Sfp35C (RT04067p) in Drosophila melanogaster

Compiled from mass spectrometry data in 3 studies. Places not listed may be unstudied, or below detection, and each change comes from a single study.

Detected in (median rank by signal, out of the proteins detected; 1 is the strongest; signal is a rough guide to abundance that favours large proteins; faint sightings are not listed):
* female reproductive tract | no. 120 of 1700 (1 study)
* male accessory gland | no. 290 of 1500 (1 study)
* whole body | no. 720 of 4300 (2 studies, 630 to 820)